Carboxypeptidase A5 (CPA5) in Macaca mulatta [A0A1D5RCX2]

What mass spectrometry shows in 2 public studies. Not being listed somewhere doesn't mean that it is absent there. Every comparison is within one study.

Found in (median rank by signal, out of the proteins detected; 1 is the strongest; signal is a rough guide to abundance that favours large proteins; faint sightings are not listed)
  pancreas — no. 1400 of 5300 (1 study)
  seminal plasma — no. 1100 of 1600 (1 study)
  pituitary gland — no. 4100 of 7200 (1 study)